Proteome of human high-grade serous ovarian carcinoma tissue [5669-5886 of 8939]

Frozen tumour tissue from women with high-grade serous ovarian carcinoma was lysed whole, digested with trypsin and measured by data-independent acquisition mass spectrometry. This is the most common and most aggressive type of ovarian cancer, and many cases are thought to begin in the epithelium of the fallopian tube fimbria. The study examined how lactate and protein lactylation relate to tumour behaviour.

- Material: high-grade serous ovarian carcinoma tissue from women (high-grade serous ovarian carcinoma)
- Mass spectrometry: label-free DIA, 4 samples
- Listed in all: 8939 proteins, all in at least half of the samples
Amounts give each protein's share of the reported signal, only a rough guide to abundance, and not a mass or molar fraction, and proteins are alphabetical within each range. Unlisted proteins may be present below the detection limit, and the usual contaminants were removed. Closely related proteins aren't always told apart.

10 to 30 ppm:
- AAR2 (Protein AAR2 homolog) [Q9Y312]
- ACP5 (Tartrate-resistant acid phosphatase type 5) [P13686]
- AOX1 (Aldehyde oxidase) [Q06278]
- ARK2N (Protein ARK2N) [Q96B23]
- ARRB2 (Beta-arrestin-2) [P32121]
- ASB9 (Ankyrin repeat and SOCS box protein 9) [Q96DX5]
- ASPN (Asporin) [Q9BXN1]
- ATG4C (Cysteine protease ATG4C) [Q96DT6]
- BLMH (Bleomycin hydrolase) [Q13867]
- C19orf12 (Protein C19orf12) [Q9NSK7]
- CAMSAP3 (Calmodulin-regulated spectrin-associated protein 3) [Q9P1Y5]
- CASP2 (Caspase-2) [P42575]
- CCDC71L (Coiled-coil domain-containing protein 71L) [Q8N9Z2]
- CDK6 (Cyclin-dependent kinase 6) [Q00534]
- CDKN2AIPNL (CDKN2AIP N-terminal-like protein) [Q96HQ2]
- CHML (Rab proteins geranylgeranyltransferase component A 2) [P26374]
- CNTNAP4 (Contactin-associated protein-like 4) [Q9C0A0]
- CYB561 (Transmembrane ascorbate-dependent reductase CYB561) [P49447]
- DCLK1 (Serine/threonine-protein kinase DCLK1) [O15075]
- DDX56 (Probable ATP-dependent RNA helicase DDX56) [Q9NY93]
- DHX37 (Probable ATP-dependent RNA helicase DHX37) [Q8IY37]
- DPH1 (2-(3-amino-3-carboxypropyl)histidine synthase subunit 1) [Q9BZG8]
- DPY19L1 (Protein C-mannosyl-transferase DPY19L1) [Q2PZI1]
- DROSHA (Ribonuclease 3) [Q9NRR4]
- DYNC2H1 (Cytoplasmic dynein 2 heavy chain 1) [Q8NCM8]
- EIF1B (Eukaryotic translation initiation factor 1b) [O60739]
- ENDOG (Endonuclease G, mitochondrial) [Q14249]
- ERAL1 (GTPase Era, mitochondrial) [O75616]
- EXT2 (Exostosin-2) [Q93063]
- FBXO3 (F-box only protein 3) [Q9UK99]
- FES (Tyrosine-protein kinase Fes/Fps) [P07332]
- FOXJ3 (Forkhead box protein J3) [Q9UPW0]
- FPR1 (fMet-Leu-Phe receptor) [P21462]
- GLOD5 (Glyoxalase domain-containing protein 5) [A6NK44]
- GNB1L (Guanine nucleotide-binding protein subunit beta-like protein 1) [Q9BYB4]
- GORASP1 (Golgi reassembly-stacking protein 1) [Q9BQQ3]
- HAAO (3-hydroxyanthranilate 3,4-dioxygenase) [P46952]
- HBS1L (HBS1-like protein) [Q9Y450]
- HECTD4 (Probable E3 ubiquitin-protein ligase HECTD4) [Q9Y4D8]
- INPP5D (Phosphatidylinositol 3,4,5-trisphosphate 5-phosphatase 1) [Q92835]
- INTS15 (Integrator complex subunit 15) [Q96N11]
- ISG20 (Interferon-stimulated gene 20 kDa protein) [Q96AZ6]
- ITGAX (Integrin alpha-X) [P20702]
- KLK10 (Kallikrein-10) [O43240]
- LONP2 (Lon protease homolog 2, peroxisomal) [Q86WA8]
- LPXN (Leupaxin) [O60711]
- LTN1 (E3 ubiquitin-protein ligase listerin) [O94822]
- MARS2 (Methionine--tRNA ligase, mitochondrial) [Q96GW9]
- MATN2 (Matrilin-2) [O00339]
- MBOAT2 (Membrane-bound glycerophospholipid O-acyltransferase 2) [Q6ZWT7]
- MCM3AP (Germinal-center associated nuclear protein) [O60318]
- MDH1B (Putative malate dehydrogenase 1B) [Q5I0G3]
- MED15 (Mediator of RNA polymerase II transcription subunit 15) [Q96RN5]
- MEST (Mesoderm-specific transcript homolog protein) [Q5EB52]
- MNAT1 (CDK-activating kinase assembly factor MAT1) [P51948]
- MRPL35 (Large ribosomal subunit protein bL35m) [Q9NZE8]
- MSH3 (DNA mismatch repair protein Msh3) [P20585]
- MSR1 (Macrophage scavenger receptor types I and II) [P21757]
- MTNAP1 (Mitochondrial nucleoid-associated protein 1) [Q9BSJ5]
- MTX3 (Metaxin-3) [Q5HYI7]
- N4BP1 (NEDD4-binding protein 1) [O75113]
- NCS1 (Neuronal calcium sensor 1) [P62166]
- NKAP (NF-kappa-B-activating protein) [Q8N5F7]
- PGM5 (Phosphoglucomutase-like protein 5) [Q15124]
- POLA2 (DNA polymerase alpha subunit B) [Q14181]
- POLR3B (DNA-directed RNA polymerase III subunit RPC2) [Q9NW08]
- RAB31 (Ras-related protein Rab-31) [Q13636]
- RNASEH2B (Ribonuclease H2 subunit B) [Q5TBB1]
- ROBO1 (Roundabout homolog 1) [Q9Y6N7]
- S100A12 (Protein S100-A12) [P80511]
- SBNO1 (Protein strawberry notch homolog 1) [A3KN83]
- SDAD1 (Protein SDA1 homolog) [Q9NVU7]
- SHARPIN (Sharpin) [Q9H0F6]
- SLC38A2 (Sodium-coupled neutral amino acid symporter 2) [Q96QD8]
- TLE5 (TLE family member 5) [Q08117]
- TMEM201 (Transmembrane protein 201) [Q5SNT2]
- TMEM35B (Transmembrane protein 35B) [Q8NCS4]
- TMEM50B (Transmembrane protein 50B) [P56557]
- TOR3A (Torsin-3A) [Q9H497]
- TRIM24 (Transcription intermediary factor 1-alpha) [O15164]
- TRIM44 (Tripartite motif-containing protein 44) [Q96DX7]
- TSR2 (Pre-rRNA-processing protein TSR2 homolog) [Q969E8]
- UBN1 (Ubinuclein-1) [Q9NPG3]
- UHRF2 (E3 ubiquitin-protein ligase UHRF2) [Q96PU4]
- USP25 (Ubiquitin carboxyl-terminal hydrolase 25) [Q9UHP3]
- UTP18 (U3 small nucleolar RNA-associated protein 18 homolog) [Q9Y5J1]
- UTP4 (U3 small nucleolar RNA-associated protein 4 homolog) [Q969X6]
- WDR7 (WD repeat-containing protein 7) [Q9Y4E6]
- ZDHHC5 (Palmitoyltransferase ZDHHC5) [Q9C0B5]
- ZHX2 (Zinc fingers and homeoboxes protein 2) [Q9Y6X8]

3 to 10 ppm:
- ADGB (Androglobin) [Q8N7X0]
- ALDH1L1 (Cytosolic 10-formyltetrahydrofolate dehydrogenase) [O75891]
- ANGPTL2 (Angiopoietin-related protein 2) [Q9UKU9]
- AOC3 (Amine oxidase [copper-containing] 3) [Q16853]
- APAF1 (Apoptotic protease-activating factor 1) [O14727]
- ARFIP2 (Arfaptin-2) [P53365]
- ARHGEF11 (Rho guanine nucleotide exchange factor 11) [O15085]
- ARID4B (AT-rich interactive domain-containing protein 4B) [Q4LE39]
- ARMC9 (LisH domain-containing protein ARMC9) [Q7Z3E5]
- ARVCF (Splicing regulator ARVCF) [O00192]
- ATP6V0A2 (V-type proton ATPase 116 kDa subunit a 2) [Q9Y487]
- BCR (Breakpoint cluster region protein) [P11274]
- BMI1 (Polycomb complex protein BMI-1) [P35226]
- C1orf226 (Uncharacterized protein C1orf226) [A1L170]
- CBX8 (Chromobox protein homolog 8) [Q9HC52]
- CDR2L (Cerebellar degeneration-related protein 2-like) [Q86X02]
- CEP43 (Centrosomal protein 43) [O95684]
- CFAP36 (Cilia- and flagella-associated protein 36) [Q96G28]
- CNEP1R1 (Nuclear envelope phosphatase-regulatory subunit 1) [Q8N9A8]
- CXXC1 (CXXC-type zinc finger protein 1) [Q9P0U4]
- DDA1 (DET1- and DDB1-associated protein 1) [Q9BW61]
- DDX20 (Probable ATP-dependent RNA helicase DDX20) [Q9UHI6]
- DIP2A (Disco-interacting protein 2 homolog A) [Q14689]
- DPP8 (Dipeptidyl peptidase 8) [Q6V1X1]
- EFCAB14 (EF-hand calcium-binding domain-containing protein 14) [O75071]
- EFHB (EF-hand domain-containing family member B) [Q8N7U6]
- ENPP1 (Ectonucleotide pyrophosphatase/phosphodiesterase family member 1) [P22413]
- EPDR1 (Mammalian ependymin-related protein 1) [Q9UM22]
- F11 (Coagulation factor XI) [P03951]
- FAM120C (Constitutive coactivator of PPAR-gamma-like protein 2) [Q9NX05]
- FAM83H (Protein FAM83H) [Q6ZRV2]
- FBXL18 (F-box/LRR-repeat protein 18) [Q96ME1]
- GALC (Galactocerebrosidase) [P54803]
- GATC (Glutamyl-tRNA(Gln) amidotransferase subunit C, mitochondrial) [O43716]
- GEMIN6 (Gem-associated protein 6) [Q8WXD5]
- GIPC2 (PDZ domain-containing protein GIPC2) [Q8TF65]
- GLS2 (Glutaminase liver isoform, mitochondrial) [Q9UI32]
- GNL3L (Guanine nucleotide-binding protein-like 3-like protein) [Q9NVN8]
- GPCPD1 (Glycerophosphocholine phosphodiesterase GPCPD1) [Q9NPB8]
- GPT2 (Alanine aminotransferase 2) [Q8TD30]
- GTF2H2/GTF2H2C (General transcription factor IIH subunit 2) [Q13888]
- GYPC (Glycophorin-C) [P04921]
- HBQ1 (Hemoglobin subunit theta-1) [P09105]
- HUS1 (Checkpoint protein HUS1) [O60921]
- IFRD2 (Interferon-related developmental regulator 2) [Q12894]
- IGKV1-17 (Immunoglobulin kappa variable 1-17) [P01599]
- IRAK4 (Interleukin-1 receptor-associated kinase 4) [Q9NWZ3]
- JAK1 (Tyrosine-protein kinase JAK1) [P23458]
- LPGAT1 (Acyl-CoA:lysophosphatidylglycerol acyltransferase 1) [Q92604]
- LPIN1 (Phosphatidate phosphatase LPIN1) [Q14693]
- LRRC25 (Leucine-rich repeat-containing protein 25) [Q8N386]
- MACO1 (Macoilin) [Q8N5G2]
- MBD3 (Methyl-CpG-binding domain protein 3) [O95983]
- MBNL2 (Muscleblind-like protein 2) [Q5VZF2]
- MEN1 (Menin) [O00255]
- MERTK (Tyrosine-protein kinase Mer) [Q12866]
- MFSD5 (Molybdate-anion transporter) [Q6N075]
- MGME1 (Mitochondrial genome maintenance exonuclease 1) [Q9BQP7]
- MKLN1 (Muskelin) [Q9UL63]
- MRM1 (rRNA methyltransferase 1, mitochondrial) [Q6IN84]
- MTMR6 (Phosphatidylinositol-3,5-bisphosphate 3-phosphatase MTMR6) [Q9Y217]
- MUL1 (Mitochondrial ubiquitin ligase activator of NFKB 1) [Q969V5]
- NABP2 (SOSS complex subunit B1) [Q9BQ15]
- NCBP2AS2 (Protein NCBP2AS2) [Q69YL0]
- NFIX (Nuclear factor 1 X-type) [Q14938]
- NFKBIE (NF-kappa-B inhibitor epsilon) [O00221]
- NTHL1 (Endonuclease III-like protein 1) [P78549]
- OGDHL (2-oxoglutarate dehydrogenase-like, mitochondrial) [Q9ULD0]
- OGN (Mimecan) [P20774]
- OLFML1 (Olfactomedin-like protein 1) [Q6UWY5]
- PCP4 (Calmodulin regulator protein PCP4) [P48539]
- PEX6 (Peroxisomal ATPase PEX6) [Q13608]
- PIK3CB (Phosphatidylinositol 4,5-bisphosphate 3-kinase catalytic subunit beta isoform) [P42338]
- PIK3R2 (Phosphatidylinositol 3-kinase regulatory subunit beta) [O00459]
- PISD (Phosphatidylserine decarboxylase proenzyme, mitochondrial) [Q9UG56]
- PLPP1 (Phospholipid phosphatase 1) [O14494]
- PMS1 (PMS1 protein homolog 1) [P54277]
- PNPLA8 (Calcium-independent phospholipase A2-gamma) [Q9NP80]
- POLG (DNA polymerase subunit gamma-1) [P54098]
- POLR2D (DNA-directed RNA polymerase II subunit RPB4) [O15514]
- PRKG1 (cGMP-dependent protein kinase 1) [Q13976]
- PTK2B (Protein-tyrosine kinase 2-beta) [Q14289]
- PTPMT1 (Phosphatidylglycerophosphatase and protein-tyrosine phosphatase 1) [Q8WUK0]
- PTX3 (Pentraxin-related protein PTX3) [P26022]
- RAB29 (Ras-related protein Rab-7L1) [O14966]
- RAI1 (Retinoic acid-induced protein 1) [Q7Z5J4]
- RALGAPA2 (Ral GTPase-activating protein subunit alpha-2) [Q2PPJ7]
- RAMAC (RNA guanine-N7 methyltransferase activating subunit) [Q9BTL3]
- RARS2 (Probable arginine--tRNA ligase, mitochondrial) [Q5T160]
- REPS2 (RalBP1-associated Eps domain-containing protein 2) [Q8NFH8]
- RNF167 (E3 ubiquitin-protein ligase RNF167) [Q9H6Y7]
- RPL26L1 (Ribosomal protein uL24-like) [Q9UNX3]
- RTF2 (Replication termination factor 2) [Q9BY42]
- SAMD9L (Sterile alpha motif domain-containing protein 9-like) [Q8IVG5]
- SGMS1 (Phosphatidylcholine:ceramide cholinephosphotransferase 1) [Q86VZ5]
- SH3BP2 (SH3 domain-binding protein 2) [P78314]
- SH3BP4 (SH3 domain-binding protein 4) [Q9P0V3]
- SLBP (Histone RNA hairpin-binding protein) [Q14493]
- SLC15A4 (Solute carrier family 15 member 4) [Q8N697]
- SLC40A1 (Ferroportin) [Q9NP59]
- SPAST (Spastin) [Q9UBP0]
- SPC24 (Kinetochore protein Spc24) [Q8NBT2]
- SPP1 (Osteopontin) [P10451]
- SPTY2D1 (Protein SPT2 homolog) [Q68D10]
- SRGAP1 (SLIT-ROBO Rho GTPase-activating protein 1) [Q7Z6B7]
- STAU2 (Double-stranded RNA-binding protein Staufen homolog 2) [Q9NUL3]
- SULF1 (Extracellular sulfatase Sulf-1) [Q8IWU6]
- SYNE1 (Nesprin-1) [Q8NF91]
- TAF11 (Transcription initiation factor TFIID subunit 11) [Q15544]
- TAF6L (TAF6-like RNA polymerase II p300/CBP-associated factor-associated factor 65 kDa subunit 6L) [Q9Y6J9]
- TARBP1 (tRNA (guanosine(18)-2'-O)-methyltransferase TARBP1) [Q13395]
- TCAF1 (TRPM8 channel-associated factor 1) [Q9Y4C2]
- TEAD1 (Transcriptional enhancer factor TEF-1) [P28347]
- TIMM21 (Mitochondrial import inner membrane translocase subunit Tim21) [Q9BVV7]
- TPBG (Trophoblast glycoprotein) [Q13641]
- TRAPPC10 (Trafficking protein particle complex subunit 10) [P48553]
- TRAPPC6B (Trafficking protein particle complex subunit 6B) [Q86SZ2]
- TRAPPC8 (Trafficking protein particle complex subunit 8) [Q9Y2L5]
- TRIM32 (E3 ubiquitin-protein ligase TRIM32) [Q13049]
- TWSG1 (Twisted gastrulation protein homolog 1) [Q9GZX9]
- USP34 (Ubiquitin carboxyl-terminal hydrolase 34) [Q70CQ2]
- VARS2 (Valine--tRNA ligase, mitochondrial) [Q5ST30]
- VSNL1 (Visinin-like protein 1) [P62760]
- WDR54 (WD repeat-containing protein 54) [Q9H977]
- WT1 (Wilms tumor protein) [P19544]
- WTAP (Pre-mRNA-splicing regulator WTAP) [Q15007]
- WWTR1 (WW domain-containing transcription regulator protein 1) [Q9GZV5]
- ZFAND6 (AN1-type zinc finger protein 6) [Q6FIF0]